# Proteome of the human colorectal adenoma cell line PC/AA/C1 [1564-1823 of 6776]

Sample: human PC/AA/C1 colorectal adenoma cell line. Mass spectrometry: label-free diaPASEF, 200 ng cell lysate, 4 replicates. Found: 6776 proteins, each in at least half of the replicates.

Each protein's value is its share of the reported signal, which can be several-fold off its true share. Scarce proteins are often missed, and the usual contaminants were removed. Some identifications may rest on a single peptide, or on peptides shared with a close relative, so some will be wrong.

| rank | symbol | name | amount (ppm) |
| --- | --- | --- | --- |
| 1564 | CGGBP1 | CGG triplet repeat-binding protein 1 | 96 |
| 1565 | NHSL3 | NHS-like protein 3 | 96 |
| 1566 | SLBP | Histone RNA hairpin-binding protein | 96 |
| 1567 | NAXD | ATP-dependent (S)-NAD(P)H-hydrate dehydratase | 96 |
| 1568 | U2AF1 | Splicing factor U2AF 35 kDa subunit | 96 |
| 1569 | PHF23 | PHD finger protein 23 | 96 |
| 1570 | CPOX | Oxygen-dependent coproporphyrinogen-III oxidase, mitochondrial | 96 |
| 1571 | TXNDC9 | Thioredoxin domain-containing protein 9 | 96 |
| 1572 | C12orf57 | Protein C10 | 96 |
| 1573 | BOD1L1 | Biorientation of chromosomes in cell division protein 1-like 1 | 95 |
| 1574 | TAF10 | Transcription initiation factor TFIID subunit 10 | 95 |
| 1575 | PPHLN1 | Periphilin-1 | 95 |
| 1576 | TMBIM1 | Protein lifeguard 3 | 95 |
| 1577 | GOLGA5 | Golgin subfamily A member 5 | 95 |
| 1578 | HEBP1 | Heme-binding protein 1 | 95 |
| 1579 | SDHAF2 | Succinate dehydrogenase assembly factor 2, mitochondrial | 95 |
| 1580 | RNF114 | E3 ubiquitin-protein ligase RNF114 | 94 |
| 1581 | POLR2M | DNA-directed RNA polymerase II subunit GRINL1A | 94 |
| 1582 | CPNE1 | Copine-1 | 94 |
| 1583 | DTYMK | Thymidylate kinase | 94 |
| 1584 | ECHDC1 | Ethylmalonyl-CoA decarboxylase | 94 |
| 1585 | CLIP1 | CAP-Gly domain-containing linker protein 1 | 94 |
| 1586 | PSMB6 | Proteasome subunit beta type-6 | 94 |
| 1587 | HMGN1 | Non-histone chromosomal protein HMG-14 | 94 |
| 1588 | MED22 | Mediator of RNA polymerase II transcription subunit 22 | 94 |
| 1589 | MED21 | Mediator of RNA polymerase II transcription subunit 21 | 94 |
| 1590 | MTDH | Protein LYRIC | 93 |
| 1591 | EFCAB14 | EF-hand calcium-binding domain-containing protein 14 | 93 |
| 1592 | DCPS | m7GpppX diphosphatase | 93 |
| 1593 | CCAR1 | Cell division cycle and apoptosis regulator protein 1 | 93 |
| 1594 | DNAJB1 | DnaJ homolog subfamily B member 1 | 93 |
| 1595 | AMACR | Alpha-methylacyl-CoA racemase | 93 |
| 1596 | GON7 | EKC/KEOPS complex subunit GON7 | 93 |
| 1597 | TMEM154 | Transmembrane protein 154 | 93 |
| 1598 | KXD1 | KxDL motif-containing protein 1 | 93 |
| 1599 | DPYSL2 | Dihydropyrimidinase-related protein 2 | 93 |
| 1600 | PRRC2C | Protein PRRC2C | 93 |
| 1601 | EIF3C | Eukaryotic translation initiation factor 3 subunit C | 93 |
| 1602 | ACADSB | Short/branched chain specific acyl-CoA dehydrogenase, mitochondrial | 93 |
| 1603 | MAGED2 | Melanoma-associated antigen D2 | 93 |
| 1604 | AHNAK2 | Protein AHNAK2 | 93 |
| 1605 | TCERG1 | Transcription elongation regulator 1 | 93 |
| 1606 | RPA2 | Replication protein A 32 kDa subunit | 93 |
| 1607 | COTL1 | Coactosin-like protein | 93 |
| 1608 | CALB2 | Calretinin | 93 |
| 1609 | GGA3 | ADP-ribosylation factor-binding protein GGA3 | 92 |
| 1610 | TRIP6 | Thyroid receptor-interacting protein 6 | 92 |
| 1611 | APIP | Methylthioribulose-1-phosphate dehydratase | 92 |
| 1612 | TTYH3 | Protein tweety homolog 3 | 92 |
| 1613 | VAT1 | Synaptic vesicle membrane protein VAT-1 homolog | 92 |
| 1614 | CDA | Cytidine deaminase | 92 |
| 1615 | PHC2 | Polyhomeotic-like protein 2 | 92 |
| 1616 | PAK1 | Serine/threonine-protein kinase PAK 1 | 92 |
| 1617 | AK4 | Adenylate kinase 4, mitochondrial | 92 |
| 1618 | RPL23 | Large ribosomal subunit protein uL14 | 92 |
| 1619 | IK | Protein Red | 92 |
| 1620 | FAM107B | Protein FAM107B | 92 |
| 1621 | SDE2 | Splicing regulator SDE2 | 92 |
| 1622 | ATRAID | All-trans retinoic acid-induced differentiation factor | 92 |
| 1623 | RRP9 | U3 small nucleolar RNA-interacting protein 2 | 92 |
| 1624 | SH3BGRL3 | SH3 domain-binding glutamic acid-rich-like protein 3 | 92 |
| 1625 | DPF2 | Zinc finger protein ubi-d4 | 92 |
| 1626 | MAT2B | Methionine adenosyltransferase 2 subunit beta | 91 |
| 1627 | SERPINH1 | Serpin H1 | 91 |
| 1628 | EPS8L1 | Epidermal growth factor receptor kinase substrate 8-like protein 1 | 91 |
| 1629 | TLE5 | TLE family member 5 | 91 |
| 1630 | SRP14 | Signal recognition particle 14 kDa protein | 91 |
| 1631 | DCUN1D1 | DCN1-like protein 1 | 91 |
| 1632 | GDA | Guanine deaminase | 91 |
| 1633 | TRIOBP | TRIO and F-actin-binding protein | 90 |
| 1634 | NUBP1 | Cytosolic Fe-S cluster assembly factor NUBP1 | 90 |
| 1635 | CDHR5 | Cadherin-related family member 5 | 90 |
| 1636 | ZWINT | Outer kinetochore KNL1 complex subunit ZWINT | 90 |
| 1637 | RCN2 | Reticulocalbin-2 | 90 |
| 1638 | POMP | Proteasome maturation protein | 90 |
| 1639 | PCDH1 | Protocadherin-1 | 90 |
| 1640 | CCDC134 | Coiled-coil domain-containing protein 134 | 90 |
| 1641 | RPS27L | Ribosomal protein eS27-like | 90 |
| 1642 | BORCS6 | BLOC-1-related complex subunit 6 | 90 |
| 1643 | IRF2BPL | Probable E3 ubiquitin-protein ligase IRF2BPL | 90 |
| 1644 | RSF1 | Remodeling and spacing factor 1 | 90 |
| 1645 | OSTM1 | Osteopetrosis-associated transmembrane protein 1 | 90 |
| 1646 | RALB | Ras-related protein Ral-B | 89 |
| 1647 | IKBKG | NF-kappa-B essential modulator | 89 |
| 1648 | HSDL2 | Hydroxysteroid dehydrogenase-like protein 2 | 89 |
| 1649 | EIF6 | Eukaryotic translation initiation factor 6 | 89 |
| 1650 | HPRT1 | Hypoxanthine-guanine phosphoribosyltransferase | 89 |
| 1651 | COPZ1 | Coatomer subunit zeta-1 | 89 |
| 1652 | PAFAH1B1 | Platelet-activating factor acetylhydrolase IB subunit beta | 89 |
| 1653 | BCCIP | BRCA2 and CDKN1A-interacting protein | 89 |
| 1654 | RBM39 | RNA-binding protein 39 | 89 |
| 1655 | CCDC6 | Coiled-coil domain-containing protein 6 | 89 |
| 1656 | DHX9 | ATP-dependent RNA helicase A | 89 |
| 1657 | NDUFB2 | NADH dehydrogenase [ubiquinone] 1 beta subcomplex subunit 2, mitochondrial | 89 |
| 1658 | PPIE | Peptidyl-prolyl cis-trans isomerase E | 89 |
| 1659 | CBLL1 | E3 ubiquitin-protein ligase Hakai | 88 |
| 1660 | MYO1C | Unconventional myosin-Ic | 88 |
| 1661 | BET1 | BET1 homolog | 88 |
| 1662 | CYB5R1 | NADH-cytochrome b5 reductase 1 | 88 |
| 1663 | MED9 | Mediator of RNA polymerase II transcription subunit 9 | 88 |
| 1664 | ALPP | Alkaline phosphatase, placental type | 88 |
| 1665 | CCT6A | T-complex protein 1 subunit zeta | 87 |
| 1666 | NAGA | Alpha-N-acetylgalactosaminidase | 87 |
| 1667 | MOGS | Mannosyl-oligosaccharide glucosidase | 87 |
| 1668 | CKS2 | Cyclin-dependent kinases regulatory subunit 2 | 87 |
| 1669 | CCAR2 | Cell cycle and apoptosis regulator protein 2 | 87 |
| 1670 | PUDP | Pseudouridine-5'-phosphatase | 87 |
| 1671 | SDC4 | Syndecan-4 | 87 |
| 1672 | BCL2L15 | Bcl-2-like protein 15 | 87 |
| 1673 | SPAG7 | Sperm-associated antigen 7 | 87 |
| 1674 | DDX3X | ATP-dependent RNA helicase DDX3X | 87 |
| 1675 | ABHD14B | Putative protein-lysine deacylase ABHD14B | 86 |
| 1676 | CIRBP | Cold-inducible RNA-binding protein | 86 |
| 1677 | EIF4EBP2 | Eukaryotic translation initiation factor 4E-binding protein 2 | 86 |
| 1678 | TMT1B | Thiol S-methyltransferase TMT1B | 86 |
| 1679 | ARID3A | AT-rich interactive domain-containing protein 3A | 86 |
| 1680 | POLR1H | DNA-directed RNA polymerase I subunit RPA12 | 86 |
| 1681 | ZBTB7B | Zinc finger and BTB domain-containing protein 7B | 86 |
| 1682 | NUP98 | Nuclear pore complex protein Nup98-Nup96 | 86 |
| 1683 | CARS2 | Probable cysteine--tRNA ligase, mitochondrial | 86 |
| 1684 | EML6 | Echinoderm microtubule-associated protein-like 6 | 86 |
| 1685 | MRPL17 | Large ribosomal subunit protein bL17m | 86 |
| 1686 | TOMM34 | Mitochondrial import receptor subunit TOM34 | 85 |
| 1687 | COA5 | Cytochrome c oxidase assembly factor 5 | 85 |
| 1688 | BCAS1 | Breast carcinoma-amplified sequence 1 | 85 |
| 1689 | BICDL2 | BICD family-like cargo adapter 2 | 85 |
| 1690 | ARSA | Arylsulfatase A | 85 |
| 1691 | BMP4 | Bone morphogenetic protein 4 | 85 |
| 1692 | VAMP2 | Vesicle-associated membrane protein 2 | 85 |
| 1693 | GGPS1 | Geranylgeranyl pyrophosphate synthase | 85 |
| 1694 | CORO1B | Coronin-1B | 85 |
| 1695 | SNX1 | Sorting nexin-1 | 85 |
| 1696 | ATG3 | Ubiquitin-like-conjugating enzyme ATG3 | 85 |
| 1697 | TOM1L1 | TOM1-like protein 1 | 85 |
| 1698 | NTPCR | Cancer-related nucleoside-triphosphatase | 85 |
| 1699 | WASH3P/WASH2P | Putative WAS protein family homolog 3 | 84 |
| 1700 | TPBG | Trophoblast glycoprotein | 84 |
| 1701 | BLOC1S2 | Biogenesis of lysosome-related organelles complex 1 subunit 2 | 84 |
| 1702 | LAMB3 | Laminin subunit beta-3 | 84 |
| 1703 | ACTG1 | Actin, cytoplasmic 2 | 84 |
| 1704 | TMEM258 | Dolichyl-diphosphooligosaccharide--protein glycosyltransferase subunit TMEM258 | 84 |
| 1705 | TSR2 | Pre-rRNA-processing protein TSR2 homolog | 84 |
| 1706 | SPCS2 | Signal peptidase complex subunit 2 | 84 |
| 1707 | CCDC186 | Coiled-coil domain-containing protein 186 | 84 |
| 1708 | ACO2 | Aconitate hydratase, mitochondrial | 84 |
| 1709 | BAG3 | BAG family molecular chaperone regulator 3 | 84 |
| 1710 | RPS29 | Small ribosomal subunit protein uS14 | 84 |
| 1711 | ACTN1 | Alpha-actinin-1 | 84 |
| 1712 | POLR2L | DNA-directed RNA polymerases I, II, and III subunit RPABC5 | 84 |
| 1713 | GOLGA3 | Golgin subfamily A member 3 | 84 |
| 1714 | C15orf40 | UPF0235 protein C15orf40 | 84 |
| 1715 | PREB | Guanine nucleotide-exchange factor SEC12 | 83 |
| 1716 | PCYT1A | Choline-phosphate cytidylyltransferase A | 83 |
| 1717 | ALYREF | THO complex subunit 4 | 83 |
| 1718 | ANAPC16 | Anaphase-promoting complex subunit 16 | 83 |
| 1719 | ZNF326 | DBIRD complex subunit ZNF326 | 83 |
| 1720 | ILF2 | Interleukin enhancer-binding factor 2 | 83 |
| 1721 | TAF7 | Transcription initiation factor TFIID subunit 7 | 83 |
| 1722 | SCLY | Selenocysteine lyase | 83 |
| 1723 | NDUFS7 | NADH dehydrogenase [ubiquinone] iron-sulfur protein 7, mitochondrial | 83 |
| 1724 | DNPH1 | 5-hydroxymethyl-dUMP N-hydrolase | 83 |
| 1725 | PSMB1 | Proteasome subunit beta type-1 | 83 |
| 1726 | PRAF2 | PRA1 family protein 2 | 83 |
| 1727 | S100A9 | Protein S100-A9 | 82 |
| 1728 | CORO1C | Coronin-1C | 82 |
| 1729 | RAB22A | Ras-related protein Rab-22A | 82 |
| 1730 | ACOT9 | Acyl-coenzyme A thioesterase 9, mitochondrial | 82 |
| 1731 | TUFT1 | Tuftelin | 82 |
| 1732 | SIKE1 | Suppressor of IKBKE 1 | 82 |
| 1733 | PSMD10 | 26S proteasome non-ATPase regulatory subunit 10 | 82 |
| 1734 | MALSU1 | Mitochondrial assembly of ribosomal large subunit protein 1 | 82 |
| 1735 | DYNC1LI1 | Cytoplasmic dynein 1 light intermediate chain 1 | 82 |
| 1736 | DOHH | Deoxyhypusine hydroxylase | 82 |
| 1737 | CDKN2AIP | CDKN2A-interacting protein | 82 |
| 1738 | GUCA2A | Guanylin | 82 |
| 1739 | PRPF19 | Pre-mRNA-processing factor 19 | 82 |
| 1740 | REG1A | Lithostathine-1-alpha | 82 |
| 1741 | NCOA6 | Nuclear receptor coactivator 6 | 82 |
| 1742 | NDUFS1 | NADH-ubiquinone oxidoreductase 75 kDa subunit, mitochondrial | 82 |
| 1743 | MGMT | Methylated-DNA--protein-cysteine methyltransferase | 82 |
| 1744 | MYO1D | Unconventional myosin-Id | 82 |
| 1745 | IGF2BP3 | Insulin-like growth factor 2 mRNA-binding protein 3 | 82 |
| 1746 | SSBP3 | Single-stranded DNA-binding protein 3 | 82 |
| 1747 | MZT1 | Mitotic-spindle organizing protein 1 | 82 |
| 1748 | COPS8 | COP9 signalosome complex subunit 8 | 81 |
| 1749 | NDUFA6 | NADH dehydrogenase [ubiquinone] 1 alpha subcomplex subunit 6 | 81 |
| 1750 | CD81 | CD81 antigen | 81 |
| 1751 | NCEH1 | Neutral cholesterol ester hydrolase 1 | 81 |
| 1752 | VPS4B | Vacuolar protein sorting-associated protein 4B | 81 |
| 1753 | CCDC97 | Coiled-coil domain-containing protein 97 | 81 |
| 1754 | RNF20 | E3 ubiquitin-protein ligase BRE1A | 81 |
| 1755 | HNRNPA0 | Heterogeneous nuclear ribonucleoprotein A0 | 81 |
| 1756 | SARS1 | Serine--tRNA ligase, cytoplasmic | 81 |
| 1757 | UBE2G1 | Ubiquitin-conjugating enzyme E2 G1 | 81 |
| 1758 | SNRPB2 | U2 small nuclear ribonucleoprotein B'' | 81 |
| 1759 | SEPTIN11 | Septin-11 | 80 |
| 1760 | GGCT | Gamma-glutamylcyclotransferase | 80 |
| 1761 | TMEM106B | Transmembrane protein 106B | 80 |
| 1762 | LYZ | Lysozyme C | 80 |
| 1763 | CDC42EP5 | Cdc42 effector protein 5 | 80 |
| 1764 | DHRS7 | Dehydrogenase/reductase SDR family member 7 | 80 |
| 1765 | GSR | Glutathione reductase, mitochondrial | 80 |
| 1766 | CHMP1A | Charged multivesicular body protein 1a | 80 |
| 1767 | YBX3 | Y-box-binding protein 3 | 80 |
| 1768 | NDUFV1 | NADH dehydrogenase [ubiquinone] flavoprotein 1, mitochondrial | 80 |
| 1769 | PODXL | Podocalyxin | 80 |
| 1770 | MEAF6 | Chromatin modification-related protein MEAF6 | 80 |
| 1771 | QSOX1 | Sulfhydryl oxidase 1 | 80 |
| 1772 | DNAJC19 | Mitochondrial import inner membrane translocase subunit TIM14 | 80 |
| 1773 | UBE2D3 | Ubiquitin-conjugating enzyme E2 D3 | 80 |
| 1774 | WASHC2A | WASH complex subunit 2A | 80 |
| 1775 | RAB25 | Ras-related protein Rab-25 | 80 |
| 1776 | SPECC1 | Cytospin-B | 80 |
| 1777 | RPL21 | Large ribosomal subunit protein eL21 | 80 |
| 1778 | ERICH1 | Glutamate-rich protein 1 | 79 |
| 1779 | TJAP1 | Tight junction-associated protein 1 | 79 |
| 1780 | PRPF6 | Pre-mRNA-processing factor 6 | 79 |
| 1781 | MGST2 | Microsomal glutathione S-transferase 2 | 79 |
| 1782 | TM9SF2 | Transmembrane 9 superfamily member 2 | 79 |
| 1783 | TXNL1 | Thioredoxin-like protein 1 | 79 |
| 1784 | SIAE | Sialate O-acetylesterase | 79 |
| 1785 | FUCA1 | Tissue alpha-L-fucosidase | 79 |
| 1786 | RBBP8NL | RBBP8 N-terminal-like protein | 79 |
| 1787 | SEC61B | Protein transport protein Sec61 subunit beta | 79 |
| 1788 | GGA1 | ADP-ribosylation factor-binding protein GGA1 | 79 |
| 1789 | CDKN2AIPNL | CDKN2AIP N-terminal-like protein | 79 |
| 1790 | NIT2 | Omega-amidase NIT2 | 79 |
| 1791 | CCT7 | T-complex protein 1 subunit eta | 78 |
| 1792 | RBMX | RNA-binding motif protein, X chromosome | 78 |
| 1793 | MED6 | Mediator of RNA polymerase II transcription subunit 6 | 78 |
| 1794 | GPX1 | Glutathione peroxidase 1 | 78 |
| 1795 | RNF13 | E3 ubiquitin-protein ligase RNF13 | 78 |
| 1796 | JTB | Protein JTB | 78 |
| 1797 | POFUT1 | GDP-fucose protein O-fucosyltransferase 1 | 78 |
| 1798 | NRBF2 | Nuclear receptor-binding factor 2 | 78 |
| 1799 | SRRM1 | Serine/arginine repetitive matrix protein 1 | 78 |
| 1800 | SEC22B | Vesicle-trafficking protein SEC22b | 78 |
| 1801 | FKBP11 | Peptidyl-prolyl cis-trans isomerase FKBP11 | 78 |
| 1802 | VPS37B | Vacuolar protein sorting-associated protein 37B | 78 |
| 1803 | LAMTOR3 | Ragulator complex protein LAMTOR3 | 77 |
| 1804 | ENDOG | Endonuclease G, mitochondrial | 77 |
| 1805 | TIMM44 | Mitochondrial import inner membrane translocase subunit TIM44 | 77 |
| 1806 | POLR3K | DNA-directed RNA polymerase III subunit RPC10 | 77 |
| 1807 | SLC35D3 | Solute carrier family 35 member D3 | 77 |
| 1808 | DARS1 | Aspartate--tRNA ligase, cytoplasmic | 77 |
| 1809 | PEPD | Xaa-Pro dipeptidase | 77 |
| 1810 | MRPL41 | Large ribosomal subunit protein mL41 | 77 |
| 1811 | SNRPE | Small nuclear ribonucleoprotein E | 77 |
| 1812 | MTX2 | Metaxin-2 | 76 |
| 1813 | ADAM9 | Disintegrin and metalloproteinase domain-containing protein 9 | 76 |
| 1814 | SF3A2 | Splicing factor 3A subunit 2 | 76 |
| 1815 | KIZ | Centrosomal protein kizuna | 76 |
| 1816 | SNRPA | U1 small nuclear ribonucleoprotein A | 76 |
| 1817 | SLC44A1 | Choline transporter-like protein 1 | 76 |
| 1818 | COMMD6 | COMM domain-containing protein 6 | 76 |
| 1819 | NOMO1 | BOS complex subunit NOMO1 | 76 |
| 1820 | HOMER1 | Homer protein homolog 1 | 76 |
| 1821 | H1-0 | Histone H1.0 | 76 |
| 1822 | PAICS | Bifunctional phosphoribosylaminoimidazole carboxylase/phosphoribosylaminoimidazole succinocarboxamide synthetase | 76 |
| 1823 | BCAM | Basal cell adhesion molecule | 76 |